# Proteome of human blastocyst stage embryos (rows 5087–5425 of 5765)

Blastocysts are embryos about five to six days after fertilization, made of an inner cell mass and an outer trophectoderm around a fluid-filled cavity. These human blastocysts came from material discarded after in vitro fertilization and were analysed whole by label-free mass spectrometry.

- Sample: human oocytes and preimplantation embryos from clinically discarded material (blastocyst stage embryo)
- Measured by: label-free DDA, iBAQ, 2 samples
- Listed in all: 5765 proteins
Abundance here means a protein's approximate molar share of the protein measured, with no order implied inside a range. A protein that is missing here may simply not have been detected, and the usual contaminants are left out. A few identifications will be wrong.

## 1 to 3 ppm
Adhesion G protein-coupled receptor B2 (ADGRB2) [O60241]; Centrosomal protein of 55 kDa (CEP55) [Q53EZ4]; Chromodomain-helicase-DNA-binding protein 1 (CHD1) [O14646]; Dual specificity protein kinase CLK2 (CLK2) [P49760]; Microprocessor complex subunit DGCR8 (DGCR8) [Q8WYQ5]; Dedicator of cytokinesis protein 1 (DOCK1) [Q14185]; Eukaryotic translation initiation factor 2D (EIF2D) [P41214]; Protein NOXP20 (FAM114A1) [Q8IWE2]; Protein FAM193A (FAM193A) [P78312]; Protein FAM234A (FAM234A) [Q9H0X4]; Protein FAM98C (FAM98C) [Q17RN3]; Junctophilin-1 (JPH1) [Q9HDC5]; Kinesin-like protein KIF21B (KIF21B) [O75037]; Histone-lysine N-methyltransferase 2B (KMT2B) [Q9UMN6]; Mitoguardin 1 (MIGA1) [Q8NAN2]; M-phase phosphoprotein 8 (MPHOSPH8) [Q99549]; Myotubularin (MTM1) [Q13496]; 5-oxoprolinase (OPLAH) [O14841]; OTU domain-containing protein 4 (OTUD4) [Q01804]; OTU domain-containing protein 7B (OTUD7B) [Q6GQQ9]; 1-phosphatidylinositol 4,5-bisphosphate phosphodiesterase eta-1 (PLCH1) [Q4KWH8]; Peptidyl-prolyl cis-trans isomerase-like 3 (PPIL3) [Q9H2H8]; Protein arginine N-methyltransferase 7 (PRMT7) [Q9NVM4]; E3 ubiquitin-protein ligase RNF169 (RNF169) [Q8NCN4].
Threonine--tRNA ligase, mitochondrial (TARS2) [Q9BW92]; Tetratricopeptide repeat protein 8 (TTC8) [Q8TAM2]; Ubiquitin carboxyl-terminal hydrolase 34 (USP34) [Q70CQ2]; Serine/threonine-protein kinase VRK3 (VRK3) [Q8IV63]; Zinc finger protein 608 (ZNF608) [Q9ULD9].

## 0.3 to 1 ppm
sn-1-specific diacylglycerol lipase ABHD11 (ABHD11) [Q8NFV4]; Alpha/beta hydrolase domain-containing protein 17B (ABHD17B) [Q5VST6]; Abl interactor 2 (ABI2) [Q9NYB9]; Active breakpoint cluster region-related protein (ABR) [Q12979]; Probable inactive tRNA-specific adenosine deaminase-like protein 3 (ADAT3) [Q96EY9]; Adhesion G protein-coupled receptor L1 (ADGRL1) [O94910]; Actin filament-associated protein 1 (AFAP1) [Q8N556]; Aftiphilin (AFTPH) [Q6ULP2]; AMP deaminase 3 (AMPD3) [Q01432]; Anaphase-promoting complex subunit 4 (ANAPC4) [Q9UJX5]; Ankyrin repeat and SAM domain-containing protein 3 (ANKS3) [Q6ZW76]; AP-3 complex subunit mu-2 (AP3M2) [P53677]; Amyloid-beta A4 precursor protein-binding family A member 3 (APBA3) [O96018]; Arf-GAP with Rho-GAP domain, ANK repeat and PH domain-containing protein 3 (ARAP3) [Q8WWN8]; Brefeldin A-inhibited guanine nucleotide-exchange protein 2 (ARFGEF2) [Q9Y6D5]; Rho GTPase-activating protein 27 (ARHGAP27) [Q6ZUM4]; Rho GTPase-activating protein 39 (ARHGAP39) [Q9C0H5]; Rho GTPase-activating protein 44 (ARHGAP44) [Q17R89]; Rho guanine nucleotide exchange factor 4 (ARHGEF4) [Q9NR80]; Set1/Ash2 histone methyltransferase complex subunit ASH2 (ASH2L) [Q9UBL3]; Abnormal spindle-like microcephaly-associated protein (ASPM) [Q8IZT6]; Sarcoplasmic/endoplasmic reticulum calcium ATPase 3 (ATP2A3) [Q93084]; V-type proton ATPase 116 kDa subunit a 1 (ATP6V0A1) [Q93050]; Phospholipid-transporting ATPase IA (ATP8A1) [Q9Y2Q0]; Phospholipid-transporting ATPase ID (ATP8B2) [P98198].
Probable phospholipid-transporting ATPase IIA (ATP9A) [O75110]; Attractin (ATRN) [O75882]; Beta-1,3-galactosyltransferase 5 (B3GALT5) [Q9Y2C3]; Bromo adjacent homology domain-containing 1 protein (BAHD1) [Q8TBE0]; Bromodomain adjacent to zinc finger domain protein 1A (BAZ1A) [Q9NRL2]; Breast cancer anti-estrogen resistance protein 3 (BCAR3) [O75815]; 2-oxoisovalerate dehydrogenase subunit alpha, mitochondrial (BCKDHA) [P12694]; Biorientation of chromosomes in cell division protein 1-like 1 (BOD1L1) [Q8NFC6]; Protein aurora borealis (BORA) [Q6PGQ7]; Calcium/calmodulin-dependent protein kinase type 1D (CAMK1D) [Q8IU85]; Calcium/calmodulin-dependent protein kinase type II subunit gamma (CAMK2G) [Q13555]; Caspase-2 (CASP2) [P42575]; E3 ubiquitin-protein ligase CBL (CBL) [P22681]; Coiled-coil domain-containing protein 14 (CCDC14) [Q49A88]; Cyclin-K (CCNK) [O75909]; Cell division cycle protein 23 homolog (CDC23) [Q9UJX2]; Cyclin-dependent kinase 2 (CDK2) [P24941]; Centromere protein T (CENPT) [Q96BT3]; Centrosomal protein of 170 kDa (CEP170) [Q5SW79]; Centrosome-associated protein 350 (CEP350) [Q5VT06]; Creatine kinase U-type, mitochondrial (CKMT1A) [P12532]; H(+)/Cl(-) exchange transporter 7 (CLCN7) [P51798]; Protein CLEC16A (CLEC16A) [Q2KHT3]; Dual specificity protein kinase CLK1 (CLK1) [P49759]; Contactin-1 (CNTN1) [Q12860].
Centriolin (CNTRL) [Q7Z7A1]; Conserved oligomeric Golgi complex subunit 6 (COG6) [Q9Y2V7]; Coilin (COIL) [P38432]; Cleavage stimulation factor subunit 3 (CSTF3) [Q12996]; Protein CASP (CUX1) [Q13948]; CWF19-like protein 2 (CWF19L2) [Q2TBE0]; Coxsackievirus and adenovirus receptor (CXADR) [P78310]; Disheveled-associated activator of morphogenesis 1 (DAAM1) [Q9Y4D1]; ATP-dependent RNA helicase DDX50 (DDX50) [Q9BQ39]; DENN domain-containing protein 4C (DENND4C) [Q5VZ89]; Probable ATP-dependent RNA helicase DHX34 (DHX34) [Q14147]; Disco-interacting protein 2 homolog A (DIP2A) [Q14689]; Dynein axonemal assembly factor 9 (DNAAF9) [Q5TEA3]; DnaJ homolog subfamily B member 5 (DNAJB5) [O75953]; Auxilin (DNAJC6) [O75061]; 5-hydroxymethyl-dUMP N-hydrolase (DNPH1) [O43598]; Protein DOP1B (DOP1B) [Q9Y3R5]; Dipeptidase 3 (DPEP3) [Q9H4B8]; Inactive dipeptidyl peptidase 10 (DPP10) [Q8N608]; Nondiscriminating glutamyl-tRNA synthetase EARS2, mitochondrial (EARS2) [Q5JPH6]; ELAV-like protein 2 (ELAVL2/ELAVL4) [Q12926]; Engulfment and cell motility protein 3 (ELMO3) [Q96BJ8]; Structure-specific endonuclease subunit EME1 (EME1) [Q96AY2]; Band 4.1-like protein 1 (EPB41L1) [Q9H4G0]; Ephrin type-B receptor 1 (EPHB1) [P54762].
Ephrin type-B receptor 2 (EPHB2) [P29323]; Epsin-2 (EPN2) [O95208]; Epidermal growth factor receptor substrate 15 (EPS15) [P42566]; N-acetyltransferase ESCO1 (ESCO1) [Q5FWF5]; EVI5-like protein (EVI5L) [Q96CN4]; Exostosin-like 3 (EXTL3) [O43909]; Fanconi anemia core complex-associated protein 20 (FAAP20) [Q6NZ36]; Protein FAM171B (FAM171B) [Q6P995]; Protein FAM185A (FAM185A) [Q8N0U4]; FAST kinase domain-containing protein 3, mitochondrial (FASTKD3) [Q14CZ7]; FH1/FH2 domain-containing protein 3 (FHOD3) [Q2V2M9]; Polyphosphoinositide phosphatase (FIG4) [Q92562]; Fidgetin-like protein 2 (FIGNL2) [A6NMB9]; Peptidyl-prolyl cis-trans isomerase FKBP7 (FKBP7) [Q9Y680]; FRAS1-related extracellular matrix protein 2 (FREM2) [Q5SZK8]; 4-galactosyl-N-acetylglucosaminide 3-alpha-L-fucosyltransferase 9 (FUT9) [Q9Y231]; Tyrosine-protein kinase Fyn (FYN) [P06241]; Polypeptide N-acetylgalactosaminyltransferase 12 (GALNT12) [Q8IXK2]; Polypeptide N-acetylgalactosaminyltransferase 17 (GALNT17) [Q6IS24]; GTPase-activating protein and VPS9 domain-containing protein 1 (GAPVD1) [Q14C86]; Beta-1,3-galactosyl-O-glycosyl-glycoprotein beta-1,6-N-acetylglucosaminyltransferase (GCNT1) [Q02742]; Vitamin K-dependent gamma-carboxylase (GGCX) [P38435]; Glycerol kinase (GK/GK3) [P32189]; Mannose-1-phosphate guanylyltransferase catalytic subunit beta (GMPPB) [Q9Y5P6]; Golgin subfamily A member 1 (GOLGA1) [Q92805].
Glutathione S-transferase C-terminal domain-containing protein (GSTCD) [Q8NEC7]; General transcription factor II-I repeat domain-containing protein 1 (GTF2IRD1) [Q9UHL9]; HEAT repeat-containing protein 5A (HEATR5A) [Q86XA9]; Huntingtin-interacting protein 1 (HIP1) [O00291]; Huntingtin-interacting protein 1-related protein (HIP1R) [O75146]; Heparan sulfate 2-O-sulfotransferase 1 (HS2ST1) [Q7LGA3]; Intraflagellar transport protein 70A (IFT70A) [Q86WT1]; Integrator complex subunit 1 (INTS1) [Q8N201]; Integrin alpha-1 (ITGA1) [P56199]; Integrin alpha-3 (ITGA3) [P26006]; Integrin beta-5 (ITGB5) [P18084]; Inositol 1,4,5-trisphosphate receptor-interacting protein (ITPRIP) [Q8IWB1]; Protein Jade-1 (JADE1) [Q6IE81]; Protein jagged-1 (JAG1) [P78504]; KAT8 regulatory NSL complex subunit 1 (KANSL1) [Q7Z3B3]; Voltage-gated potassium channel subunit beta-2 (KCNAB2) [Q13303]; Kinesin-like protein KIF2A (KIF2A) [O00139]; Kinesin light chain 3 (KLC3) [Q6P597]; Kelch-like protein 13 (KLHL13) [Q9P2N7]; Kelch-like protein 9 (KLHL9) [Q9P2J3]; Kremen protein 2 (KREMEN2) [Q8NCW0]; Kinase suppressor of Ras 1 (KSR1) [Q8IVT5]; Trans-3-hydroxy-L-proline dehydratase (L3HYPDH) [Q96EM0]; LanC-like protein 2 (LANCL2) [Q9NS86]; Leucine-rich repeat and immunoglobulin-like domain-containing nogo receptor-interacting protein 1 (LINGO1) [Q96FE5].
Lethal(2) giant larvae protein homolog 1 (LLGL1) [Q15334]; Serine/threonine-protein kinase LMTK2 (LMTK2) [Q8IWU2]; Lon protease homolog 2, peroxisomal (LONP2) [Q86WA8]; Leucine-rich repeat and calponin homology domain-containing protein 1 (LRCH1) [Q9Y2L9]; Low-density lipoprotein receptor-related protein 5 (LRP5) [O75197]; Leucine-rich repeat-containing protein 28 (LRRC28) [Q86X40]; Leucine-rich repeat neuronal protein 1 (LRRN1) [Q6UXK5]; Leucine-zipper-like transcriptional regulator 1 (LZTR1) [Q8N653]; MAD2L1-binding protein (MAD2L1BP) [Q15013]; Transcription factor MafG (MAFG) [O15525]; Mitogen-activated protein kinase kinase kinase kinase 3 (MAP4K3) [Q8IVH8]; Mitogen-activated protein kinase 13 (MAPK13) [O15264]; Meiosis regulator and mRNA stability factor 1 (MARF1) [Q9Y4F3]; Methionine--tRNA ligase, mitochondrial (MARS2) [Q96GW9]; Serine/threonine-protein kinase greatwall (MASTL) [Q96GX5]; MAU2 chromatid cohesion factor homolog (MAU2) [Q9Y6X3]; Nucleotidyltransferase MB21D2 (MB21D2) [Q8IYB1]; Myelin basic protein (MBP) [P02686]; Microcephalin (MCPH1) [Q8NEM0]; Nuclear protein MDM1 (MDM1) [Q8TC05]; Mediator of RNA polymerase II transcription subunit 17 (MED17) [Q9NVC6]; Mediator of RNA polymerase II transcription subunit 24 (MED24) [O75448]; tRNA N(3)-cytidine methyltransferase METTL2B (METTL2B) [Q6P1Q9]; Lactadherin (MFGE8) [Q08431]; Mis18-binding protein 1 (MIS18BP1) [Q6P0N0].
Maestro heat-like repeat-containing protein family member 1 (MROH1) [Q8NDA8]; RNA-binding protein Musashi homolog 1 (MSI1) [O43347]; Mitochondrial amidoxime reducing component 2 (MTARC2) [Q969Z3]; Phosphatidylinositol-3,5-bisphosphate 3-phosphatase MTMR2 (MTMR2) [Q13614]; Myosin-11 (MYH11) [P35749]; Unconventional myosin-Vb (MYO5B) [Q9ULV0]; Unconventional myosin-Vc (MYO5C) [Q9NQX4]; N-alpha-acetyltransferase 16, NatA auxiliary subunit (NAA16) [Q6N069]; N-acetylglucosamine-1-phosphodiester alpha-N-acetylglucosaminidase (NAGPA) [Q9UK23]; Neurobeachin (NBEA) [Q8NFP9]; Nuclear receptor coactivator 7 (NCOA7) [Q8NI08]; Nicastrin (NCSTN) [Q92542]; Serine/threonine-protein kinase Nek6 (NEK6) [Q9HC98]; Nuclear factor of activated T-cells, cytoplasmic 1 (NFATC1) [O95644]; Transcriptional repressor NF-X1 (NFX1) [Q12986]; NF-X1-type zinc finger protein NFXL1 (NFXL1) [Q6ZNB6]; Protein Niban 1 (NIBAN1) [Q9BZQ8]; Nidogen-2 (NID2) [Q14112]; Nucleolar protein 4-like (NOL4L) [Q96MY1]; E3 SUMO-protein ligase NSE2 (NSMCE2) [Q96MF7]; Noelin (OLFM1) [Q99784]; Oxysterol-binding protein-related protein 2 (OSBPL2) [Q9H1P3]; Transmembrane prolyl 4-hydroxylase (P4HTM) [Q9NXG6]; Paralemmin-1 (PALM) [O75781]; Protein PALS2 (PALS2) [Q9NZW5].
Poly [ADP-ribose] polymerase 2 (PARP2) [Q9UGN5]; Protein mono-ADP-ribosyltransferase PARP4 (PARP4) [Q9UKK3]; Protein PAT1 homolog 1 (PATL1) [Q86TB9]; Protocadherin beta-15 (PCDHB15) [Q9Y5E8]; Choline-phosphate cytidylyltransferase A (PCYT1A) [P49585]; Platelet-derived growth factor receptor beta (PDGFRB) [P09619]; PDZ and LIM domain protein 5 (PDLIM5) [Q96HC4]; PDZ domain-containing protein 2 (PDZD2) [O15018]; Peroxisomal ATPase PEX1 (PEX1) [O43933]; Peroxisomal targeting signal 1 receptor (PEX5) [P50542]; Pleckstrin homology-like domain family B member 2 (PHLDB2) [Q86SQ0]; PH domain leucine-rich repeat-containing protein phosphatase 2 (PHLPP2) [Q6ZVD8]; ATP-dependent DNA helicase PIF1 (PIF1) [Q9H611]; Inactive phospholipase C-like protein 2 (PLCL2) [Q9UPR0]; Pleckstrin homology domain-containing family A member 5 (PLEKHA5) [Q9HAU0]; Plexin-B1 (PLXNB1) [O43157]; Patatin-like phospholipase domain-containing protein 6 (PNPLA6) [Q8IY17]; DNA-directed RNA polymerase III subunit RPC6 (POLR3F) [Q9H1D9]; Nuclear envelope pore membrane protein POM 121 (POM121) [Q96HA1]; Protein O-linked-mannose beta-1,2-N-acetylglucosaminyltransferase 1 (POMGNT1) [Q8WZA1]; Liprin-beta-2 (PPFIBP2) [Q8ND30]; Serine/threonine-protein phosphatase 4 regulatory subunit 3A (PPP4R3A) [Q6IN85]; Serine/threonine-protein phosphatase 4 regulatory subunit 3B (PPP4R3B) [Q5MIZ7]; Inactive tyrosine-protein kinase PRAG1 (PRAG1) [Q86YV5]; Phosphatidylinositol 3,4,5-trisphosphate-dependent Rac exchanger 2 protein (PREX2) [Q70Z35].
Protein PRRC2B (PRRC2B) [Q5JSZ5]; Prostamide/prostaglandin F synthase (PRXL2B) [Q8TBF2]; Prostaglandin F2 receptor negative regulator (PTGFRN) [Q9P2B2]; Paxillin (PXN) [P49023]; Rab3 GTPase-activating protein catalytic subunit (RAB3GAP1) [Q15042]; Rab-like protein 3 (RABL3) [Q5HYI8]; DNA repair protein RAD51 homolog 2 (RAD51B) [O15315]; Ral GTPase-activating protein subunit beta (RALGAPB) [Q86X10]; RB-associated KRAB zinc finger protein (RBAK) [Q9NYW8]; Proto-oncogene c-Rel (REL) [Q04864]; N-acylglucosamine 2-epimerase (RENBP) [P51606]; Beta-citrylglutamate synthase B (RIMKLB) [Q9ULI2]; Receptor-interacting serine/threonine-protein kinase 2 (RIPK2) [O43353]; Rho family-interacting cell polarization regulator 2 (RIPOR2) [Q9Y4F9]; E3 ubiquitin-protein ligase RNF113A (RNF113A) [O15541]; E3 ubiquitin-protein ligase RNF130 (RNF130) [Q86XS8]; mRNA-capping enzyme (RNGTT) [O60942]; Protein rogdi homolog (ROGDI) [Q9GZN7]; Regulation of nuclear pre-mRNA domain-containing protein 2 (RPRD2) [Q5VT52]; RUS family member 1 (RUSF1) [Q96GQ5]; SAM and SH3 domain-containing protein 1 (SASH1) [O94885]; Myotubularin-related protein 5 (SBF1) [O95248]; Semaphorin-6A (SEMA6A) [Q9H2E6]; Sentrin-specific protease 1 (SENP1) [Q9P0U3]; Neuronal-specific septin-3 (SEPTIN3) [Q9UH03].
Histone-lysine N-methyltransferase SETD1B (SETD1B) [Q9UPS6]; Histone-lysine N-methyltransferase SETD2 (SETD2) [Q9BYW2]; SH3 and PX domain-containing protein 2A (SH3PXD2A) [Q5TCZ1]; SH3KBP1-binding protein 1 (SHKBP1) [Q8TBC3]; Protein Shroom2 (SHROOM2) [Q13796]; Signal-induced proliferation-associated 1-like protein 3 (SIPA1L3) [O60292]; NAD-dependent protein deacylase sirtuin-6 (SIRT6) [Q8N6T7]; Superkiller complex protein 3 (SKIC3) [Q6PGP7]; Histone RNA hairpin-binding protein (SLBP) [Q14493]; Solute carrier family 12 member 4 (SLC12A4) [Q9UP95]; Mitochondrial adenyl nucleotide antiporter SLC25A24 (SLC25A24) [Q6NUK1]; Acetyl-coenzyme A transporter 1 (SLC33A1) [O00400]; Zinc transporter ZIP10 (SLC39A10) [Q9ULF5]; Structural maintenance of chromosomes protein 5 (SMC5) [Q8IY18]; Cyclic GMP-AMP phosphodiesterase SMPDL3A (SMPDL3A) [Q92484]; Clathrin coat assembly protein AP180 (SNAP91) [O60641]; Sorting nexin-18 (SNX18) [Q96RF0]; Sorting nexin-19 (SNX19) [Q92543]; Son of sevenless homolog 1 (SOS1) [Q07889]; Transcription factor Sp2 (SP2) [Q02086]; C-Jun-amino-terminal kinase-interacting protein 4 (SPAG9) [O60271]; Spindle and centriole-associated protein 1 (SPICE1) [Q8N0Z3]; Spectrin beta chain, non-erythrocytic 2 (SPTBN2) [O15020]; Proto-oncogene tyrosine-protein kinase Src (SRC) [P12931]; Splicing regulatory glutamine/lysine-rich protein 1 (SREK1) [Q8WXA9].
Cohesin subunit SA-1 (STAG1) [Q8WVM7]; Serine/threonine-protein kinase 10 (STK10) [O94804]; Histone-lysine N-methyltransferase SUV39H2 (SUV39H2) [Q9H5I1]; Protein TANC2 (TANC2) [Q9HCD6]; Serine/threonine-protein kinase TAO3 (TAOK3) [Q9H2K8]; TBC1 domain family member 2A (TBC1D2) [Q9BYX2]; Tudor domain-containing protein 7 (TDRD7) [Q8NHU6]; Transcriptional enhancer factor TEF-1 (TEAD1) [P28347]; Transcription factor AP-4 (TFAP4) [Q01664]; Tigger transposable element-derived protein 5 (TIGD5) [Q53EQ6]; Transmembrane 9 superfamily member 1 (TM9SF1) [O15321]; Transmembrane protein 104 (TMEM104) [Q8NE00]; TATA element modulatory factor (TMF1) [P82094]; Thiol S-methyltransferase TMT1A (TMT1A) [Q9H8H3]; Thioredoxin-related transmembrane protein 4 (TMX4) [Q9H1E5]; Tumor necrosis factor receptor superfamily member 10A (TNFRSF10A) [O00220]; Activated CDC42 kinase 1 (TNK2) [Q07912]; Trinucleotide repeat-containing gene 18 protein (TNRC18) [O15417]; TRAF-type zinc finger domain-containing protein 1 (TRAFD1) [O14545]; Trafficking protein particle complex subunit 11 (TRAPPC11) [Q7Z392]; E3 ubiquitin/ISG15 ligase TRIM25 (TRIM25) [Q14258]; Zinc finger protein RFP (TRIM27) [P14373]; E3 ubiquitin-protein ligase TRIM65 (TRIM65) [Q6PJ69]; tRNA (guanine(10)-N(2))-methyltransferase TRMT11 (TRMT11) [Q7Z4G4]; Tetratricopeptide repeat protein 28 (TTC28) [Q96AY4].
Tetratricopeptide repeat protein 38 (TTC38) [Q5R3I4]; Transcription termination factor 2 (TTF2) [Q9UNY4]; Protein unc-13 homolog B (UNC13B) [O14795]; Ubiquitin carboxyl-terminal hydrolase 11 (USP11) [P51784]; Ubiquitin carboxyl-terminal hydrolase 25 (USP25) [Q9UHP3]; Ubiquitin carboxyl-terminal hydrolase 3 (USP3) [Q9Y6I4]; Ubiquitin carboxyl-terminal hydrolase 43 (USP43) [Q70EL4]; Valine--tRNA ligase, mitochondrial (VARS2) [Q5ST30]; Vascular endothelial growth factor A, long form (VEGFA) [P15692]; Intermembrane lipid transfer protein VPS13D (VPS13D) [Q5THJ4]; Vacuolar protein-sorting-associated protein 36 (VPS36) [Q86VN1]; WD repeat-containing protein 11 (WDR11) [Q9BZH6]; pre-mRNA 3' end processing protein WDR33 (WDR33) [Q9C0J8]; WD repeat-containing protein 62 (WDR62) [O43379]; DNA repair protein complementing XP-C cells (XPC) [Q01831]; DNA repair protein XRCC1 (XRCC1) [P18887]; DNA repair protein XRCC4 (XRCC4) [Q13426]; YEATS domain-containing protein 4 (YEATS4) [O95619]; Tyrosine-protein kinase Yes (YES1) [P07947]; Protein YIPF6 (YIPF6) [Q96EC8]; Zinc finger and BTB domain-containing protein 45 (ZBTB45) [Q96K62]; Endoribonuclease ZC3H12A (ZC3H12A) [Q5D1E8]; Zinc finger CCCH domain-containing protein 3 (ZC3H3) [Q8IXZ2]; Zinc finger CCCH-type antiviral protein 1 (ZC3HAV1) [Q7Z2W4]; Zinc finger C3HC-type protein 1 (ZC3HC1) [Q86WB0].
Palmitoyltransferase ZDHHC6 (ZDHHC6) [Q9H6R6]; Zinc finger homeobox protein 2 (ZFHX2) [Q9C0A1]; Zinc fingers and homeoboxes protein 2 (ZHX2) [Q9Y6X8]; Zinc finger protein with KRAB and SCAN domains 4 (ZKSCAN4) [Q969J2]; Zinc finger protein 268 (ZNF268) [Q14587]; Zinc finger protein 407 (ZNF407) [Q9C0G0]; Zinc finger protein 552 (ZNF552) [Q9H707]; Zinc finger protein 8 (ZNF8) [P17098]; Zinc finger protein 91 (ZNF91) [Q05481]; ZZ-type zinc finger-containing protein 3 (ZZZ3) [Q8IYH5].